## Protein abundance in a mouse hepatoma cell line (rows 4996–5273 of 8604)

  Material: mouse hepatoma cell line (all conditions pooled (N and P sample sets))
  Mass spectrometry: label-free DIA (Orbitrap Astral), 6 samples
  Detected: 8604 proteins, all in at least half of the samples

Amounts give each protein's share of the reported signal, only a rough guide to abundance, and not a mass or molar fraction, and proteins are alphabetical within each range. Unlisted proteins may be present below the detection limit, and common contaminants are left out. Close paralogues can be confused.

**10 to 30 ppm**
  RIKEN cDNA 1110065P20 gene (1110065P20Rik)
  AP2-associated protein kinase 1 (Aak1)
  Protein AAR2 homolog (Aar2)
  Peroxisomal acyl-coenzyme A oxidase 3 (Acox3)
  Acylphosphatase-2 (Acyp2)
  A disintegrin and metalloproteinase with thrombospondin motifs 4 (Adamts4)
  tRNA-specific adenosine deaminase 2 (Adat2)
  AarF domain-containing protein kinase 1 (Adck1)
  ATPase family gene 2 protein homolog B (Afg2b)
  Aryl hydrocarbon receptor (Ahr)
  A-kinase anchor protein 10, mitochondrial (Akap10)
  A-kinase anchor protein 9 (Akap9)
  Nucleic acid dioxygenase ALKBH1 (Alkbh1)
  Alpha-ketoglutarate-dependent dioxygenase alkB homolog 3 (Alkbh3)
  N-acetylglucosamine-6-phosphate deacetylase (Amdhd2)
  Ankyrin repeat domain 50 (Ankrd50)
  Rho GTPase-activating protein 42 (Arhgap42)
  Rho GTPase-activating protein 45 (Arhgap45)
  Actin-related protein 2/3 complex subunit 1A (Arpc1a)
  Arylsulfatase K (Arsk)
  Arf-GAP with SH3 domain, ANK repeat and PH domain-containing protein 2 (Asap2)
  Histone chaperone ASF1A (Asf1a)
  Autophagy-related protein 2 homolog B (Atg2b)
  Atrophin-1 (Atn1)
  Phospholipid-transporting ATPase IH (Atp11a)
  Renin receptor (Atp6ap2)
  Probable phospholipid-transporting ATPase IIB (Atp9b)
  Bromo adjacent homology domain-containing 1 protein (Bahd1)
  BCAS3 microtubule associated cell migration factor (Bcas3)
  BCL-6 corepressor-like protein 1 (Bcorl1)
  Breakpoint cluster region protein (Bcr)
  BRD4-interacting chromatin-remodeling complex-associated protein (Bicra)
  BMP-2-inducible protein kinase (Bmp2k)
  BLOC-1-related complex subunit 6 (Borcs6)
  Bromodomain-containing protein 8 (Brd8)
  BSD domain-containing protein 1 (Bsdc1)
  Splicing factor Cactin (Cactin)
  Calcium/calmodulin-dependent protein kinase type II subunit gamma (Camk2g)
  Chromobox protein homolog 2 (Cbx2)
  Chromobox protein homolog 8 (Cbx8)
  Coiled-coil domain-containing protein 69 (Ccdc69)
  Girdin (Ccdc88a)
  Coiled-coil domain-containing protein 97 (Ccdc97)
  Ubiquitin-conjugating enzyme E2 R1 (Cdc34)
  Cell division cycle-associated protein 3 (Cdca3)
  Centromere protein F (Cenpf)
  Centrosomal protein of 290 kDa (Cep290)
  Charged multivesicular body protein 2a (Chmp2a)
  Cyclin-dependent kinase 2-interacting protein (Cinp)
  C-type lectin domain family 11 member A (Clec11a)
  Ceroid-lipofuscinosis, neuronal 6 (Cln6)
  COX assembly mitochondrial protein 2 homolog (Cmc2)
  Conserved oligomeric Golgi complex subunit 6 (Cog6)
  Conserved oligomeric Golgi complex subunit 8 (Cog8)
  Coilin (Coil)
  COMM domain-containing protein 8 (Commd8)
  COP9 signalosome complex subunit 3 (Cops3)
  Ceruloplasmin (Cp)
  Copine-8 (Cpne8)
  Palmitoyl thioesterase CPT1C (Cpt1c)
  CXXC-type zinc finger protein 5 (Cxxc5)
  Ubiquitin carboxyl-terminal hydrolase CYLD (Cyld)
  Cysteine-rich tail protein 1 (Cysrt1)
  m7GpppN-mRNA hydrolase (Dcp2)
  DCN1-like protein 3 (Dcun1d3)
  L-xylulose reductase (Dcxr)
  Differentially expressed in FDCP 8 (Def8)
  Deoxyribose-phosphate aldolase (Dera)
  Diacylglycerol O-acyltransferase 1 (Dgat1)
  Putative pre-mRNA-splicing factor ATP-dependent RNA helicase DHX32 (Dhx32)
  RNA helicase (Dhx35)
  Protein diaphanous homolog 2 (Diaph2)
  DmX-like protein 1 (Dmxl1)
  Dedicator of cytokinesis protein 5 (Dock5)
  Dr1-associated corepressor (Drap1)
  Sister chromatid cohesion protein DCC1 (DSCC1)
  Dysbindin (Dtnbp1)
  EH domain-binding protein 1 (Ehbp1)
  Engulfment and cell motility protein 1 (Elmo1)
  Engulfment and cell motility protein 2 (Elmo2)
  Band 4.1-like protein 5 (Epb41l5)
  Receptor tyrosine-protein kinase erbB-2 (Erbb2)
  DNA excision repair protein ERCC-5 (Ercc5)
  Splicing factor ESS-2 homolog (Ess2)
  RDD domain-containing protein (Fam8a1)
  FERM, ARHGEF and pleckstrin domain-containing protein 2 (Farp2)
  FAST kinase domain-containing protein 5, mitochondrial (Fastkd5)
  Tyrosine-protein kinase Fer (Fer)
  FERM domain-containing protein 4A (Frmd4a)
  Fibroblast growth factor receptor substrate 2 (Frs2)
  FRY like transcription coactivator (Fryl)
  FSD1-like protein (Fsd1l)
  N-acetylgalactosamine kinase (Galk2)
  Growth/differentiation factor 15 (Gdf15)
  GDP-D-glucose phosphorylase 1 (Gdpgp1)
  Glucose-induced degradation protein 4 homolog (Gid4)
  DNA replication complex GINS protein SLD5 (Gins4)
  Guanine nucleotide-binding protein G(i) subunit alpha-3 (Gnai3)
  Bifunctional UDP-N-acetylglucosamine 2-epimerase/N-acetylmannosamine kinase (Gne)
  Protein GOLM2 (Golm2)
  Genetic suppressor element 1 (Gse1)
  General transcription factor IIH subunit 3 (Gtf2h3)
  General transcription factor 3C polypeptide 2 (Gtf3c2)
  Glucoside xylosyltransferase 1 (Gxylt1)
  H1.10 linker histone (H1f10)
  Very-long-chain (3R)-3-hydroxyacyl-CoA dehydratase 4 (Hacd4)
  HEAT repeat-containing protein 5B (Heatr5b)
  HEAT repeat-containing protein 6 (Heatr6)
  E3 ISG15--protein ligase Herc6 (Herc6)
  Homocysteine-responsive endoplasmic reticulum-resident ubiquitin-like domain member 1 protein (Herpud1)
  Abasic site processing protein HMCES (Hmces)
  HMG box domain containing 4 (Hmgxb4)
  HSPB1-associated protein 1 (Hspbap1)
  Isoamyl acetate-hydrolyzing esterase 1 homolog (Iah1)
  Inhibitor of Bruton tyrosine kinase (Ibtk)
  SOSS complex subunit C (Inip)
  Chromatin-remodeling ATPase INO80 (Ino80)
  INO80 complex subunit C (Ino80c)
  Type II inositol 1,4,5-trisphosphate 5-phosphatase (Inpp5b)
  Integrator complex subunit 15 (Ints15)
  Insulin receptor substrate 2 (Irs2)
  Protein Jade-3 (Jade3)
  Katanin p60 ATPase-containing subunit A-like 1 (Katnal1)
  BTB/POZ domain-containing protein KCTD12 (Kctd12)
  Protein KHNYN (Khnyn)
  Kinesin-like protein KIF15 (Kif15)
  Kinesin-like protein KIF16B (Kif16b)
  Kinesin-like protein KIF22 (Kif22)
  Kinesin light chain 3 (Klc3)
  Kelch-like protein 22 (Klhl22)
  LanC-like protein 2 (Lancl2)
  Ligand of Numb protein X 2 (Lnx2)
  LYR motif-containing protein 2 (Lyrm2)
  Macoilin (Maco1)
  Mitogen-activated protein kinase kinase kinase 20 (Map3k20)
  Mitogen-activated protein kinase kinase kinase 4 (Map3k4)
  Mitogen-activated protein kinase 8 (Mapk8)
  Microtubule-associated protein RP/EB family member 3 (Mapre3)
  Myc-associated zinc finger protein (Maz)
  Methyl-CpG-binding domain protein 1 (Mbd1)
  MAP3K12-binding inhibitory protein 1 (Mbip)
  Histone-lysine N-methyltransferase MECOM (Mecom)
  Mediator of RNA polymerase II transcription subunit 8 (Med8)
  Homeobox protein Meis1 (Meis1)
  Tyrosine-protein kinase Mer (Mertk)
  N(6)-adenosine-methyltransferase catalytic subunit METTL3 (Mettl3)
  Mitofusin-2 (Mfn2)
  MAX gene-associated protein (Mga)
  E3 ubiquitin-protein ligase Midline-1 (Mid1)
  Mesoderm induction early response protein 3 (Mier3)
  Mitoguardin 2 (Miga2)
  Protein MON2 homolog (Mon2)
  Large ribosomal subunit protein mL63 (Mrpl57)
  Mitochondrial fission regulator 1 (Mtfr1)
  Methenyltetrahydrofolate synthase domain-containing protein (Mthfsd)
  Phosphatidylinositol-3-phosphate phosphatase MTMR1 (Mtmr1)
  NADH-ubiquinone oxidoreductase chain 5 (Mtnd5)
  Unconventional myosin-XIX (Myo19)
  Kinetochore protein NDC80 homolog (Ndc80)
  NADH dehydrogenase [ubiquinone] 1 alpha subcomplex subunit 5 (Ndufa5)
  Serine/threonine-protein kinase Nek7 (Nek7)
  Peptide-N(4)-(N-acetyl-beta-glucosaminyl)asparagine amidase (Ngly1)
  NHS actin remodeling regulator (Nhs)
  NF-kappa-B-activating protein (Nkap)
  Nicotinamide N-methyltransferase (Nnmt)
  Ribosome biogenesis protein NOP53 (Nop53)
  NAD(P)H pyrophosphatase NUDT13, mitochondrial (Nudt13)
  2'-5'-oligoadenylate synthase 1A (Oas1a)
  Origin recognition complex subunit 5 (Orc5)
  Oxysterol-binding protein-related protein 9 (Osbpl9)
  Poly [ADP-ribose] polymerase 2 (Parp2)
  Paired box protein Pax-2 (Pax2)
  PAX-interacting protein 1 (Paxip1)
  Pre-B-cell leukemia transcription factor 3 (Pbx3)
  Pre-B-cell leukemia transcription factor-interacting protein 1 (Pbxip1)
  Polycomb group RING finger protein 1 (Pcgf1)
  Polycomb group RING finger protein 3 (PcgF3)
  Pecanex-like protein 3 (Pcnx3)
  Peroxisomal membrane protein PEX16 (Pex16)
  1-phosphatidylinositol 3-phosphate 5-kinase (Pikfyve)
  85/88 kDa calcium-independent phospholipase A2 (Pla2g6)
  Serine/threonine-protein kinase PLK1 (Plk1)
  Arginine/serine-rich protein PNISR (Pnisr)
  DNA polymerase epsilon subunit 4 (Pole4)
  DNA polymerase subunit gamma-2 (Polg2)
  DNA-directed RNA polymerase III subunit RPC4 (Polr3d)
  DNA-directed RNA polymerase III subunit RPC7 (Polr3g)
  Protein O-mannosyl-transferase 2 (Pomt2)
  Phosphopantothenate--cysteine ligase (Ppcs)
  Serine/threonine-protein phosphatase 4 regulatory subunit 1 (Ppp4r1)
  Protein arginine N-methyltransferase 6 (Prmt6)
  Major prion protein (Prnp)
  Mitochondrial ribonuclease P catalytic subunit (Prorp)
  Protein prenyltransferase alpha subunit repeat containing 1 (Ptar1)
  Phosphatidylserine synthase 2 (Ptdss2)
  UPF0461 protein C5orf24 homolog (Q80X32)
  Transcriptional regulator QRICH1 (Qrich1)
  R3H domain-containing protein 2 (R3hdm2)
  Ras-related protein Rab-3A (Rab3a)
  Ras-related protein Rab-4A (Rab4a)
  RAD51-associated protein 1 (Rad51ap1)
  Retinoic acid receptor gamma (Rarg)
  RNA-binding protein 45 (Rbm45)
  Roquin-1 (Rc3h1)
  REST corepressor 2 (Rcor2)
  Arginine-glutamic acid dipeptide repeats protein (Rere)
  Inactive rhomboid protein 1 (Rhbdf1)
  Inactive rhomboid protein 2 (Rhbdf2)
  E3 ubiquitin-protein ligase RNF25 (Rnf25)
  Roundabout homolog 1 (Robo1)
  Ribosomal protein eL22-like 1 (Rpl22l1)
  Round spermatid basic protein 1-like (Rsbn1l)
  Small COPII coat GTPase SAR1A (Sar1a)
  Selenocysteine insertion sequence-binding protein 2 (Secisbp2)
  Selenoprotein M (Selenom)
  Selenide, water dikinase 2 (Sephs2)
  N-lysine methyltransferase SETD6 (Setd6)
  Histone-lysine N-methyltransferase SETDB1 (Setdb1)
  SH3 domain and tetratricopeptide repeat-containing protein 2 (Sh3tc2)
  SUMO-interacting motif-containing protein 1 (Simc1)
  Signal-induced proliferation-associated 1-like protein 3 (Sipa1l3)
  Proton-coupled zinc antiporter SLC30A5 (Slc30a5)
  Zinc transporter 6 (Slc30a6)
  Sodium-coupled neutral amino acid transporter 7 (Slc38a7)
  SWI/SNF-related matrix-associated actin-dependent regulator of chromatin subfamily A-like protein 1 (Smarcal1)
  Guanine nucleotide exchange protein SMCR8 (Smcr8)
  Serine/threonine-protein kinase SMG1 (Smg1)
  Survival of motor neuron-related-splicing factor 30 (Smndc1)
  Smoothelin (Smtn)
  Vinexin (Sorbs3)
  Spartin (Spart)
  Spindlin-1 (Spin1)
  Spondin-2 (Spon2)
  SPRY domain-containing protein 7 (Spryd7)
  StAR-related lipid transfer protein 3 (Stard3)
  Serine/threonine-protein kinase 4 (Stk4)
  Transforming, acidic coiled-coil containing protein 2 (Tacc2)
  Transforming acidic coiled-coil-containing protein 3 (Tacc3)
  TAF6-like RNA polymerase II p300/CBP-associated factor-associated factor 65 kDa subunit 6L (Taf6l)
  Antigen peptide transporter 1 (Tap1)
  TBC1 domain family member 31 (Tbc1d31)
  Alpha-globin transcription factor CP2 (Tfcp2)
  Transcription factor E3 (Tfe3)
  Transforming growth factor beta-1 proprotein (Tgfb1)
  THAP domain-containing protein 11 (Thap11)
  Threonine synthase-like 1 (Thnsl1)
  Metalloproteinase inhibitor 2 (Timp2)
  Transducin-like enhancer protein 3 (Tle3)
  Serine/threonine-protein kinase tousled-like 2 (Tlk2)
  Transmembrane and ubiquitin-like domain-containing protein 1 (Tmub1)
  Trinucleotide repeat-containing gene 18 protein (Tnrc18)
  Tropomyosin beta chain (Tpm2)
  Tripartite motif-containing protein 44 (Trim44)
  tRNA methyltransferase 10 homolog A (Trmt10a)
  Tubby-related protein 3 (Tulp3)
  Tumor suppressor candidate 2 (Tusc2)
  tRNA wybutosine-synthesizing protein 5 (Tyw5)
  Ubiquitin-conjugating enzyme E2 S (Ube2s)
  Uridine-cytidine kinase 1 (Uck1)
  Regulator of nonsense transcripts 2 (Upf2)
  Ubiquitin carboxyl-terminal hydrolase 45 (Usp45)
  Probable U3 small nucleolar RNA-associated protein 11 (Utp11)
  Vezatin (Vezt)
  Transcription cofactor vestigial-like protein 4 (Vgll4)
  Vacuole membrane protein 1 (Vmp1)
  Vacuolar protein sorting-associated protein 37C (Vps37c)
  WD repeat-containing protein 20 (Wdr20)
  X-ray repair cross-complementing protein 6 (Xrcc6)
  3'-5' RNA helicase YTHDC2 (Ythdc2)
  YTH domain-containing family protein 2 (Ythdf2)
  CtBP-interacting BTB zinc finger protein (Zbtb38)
  Zinc finger matrin-type protein 5 (Zmat5)
  Zinc finger protein 143 (Znf143)
  Zinc finger protein 330 (Znf330)
  Zinc finger protein 655 (Znf655)
  Zinc finger protein 668 (Znf668)
  U2 small nuclear ribonucleoprotein auxiliary factor 35 kDa subunit-related protein 2-like (Zrsr2-ps1)
  Zinc finger ZZ-type and EF-hand domain-containing protein 1 (Zzef1)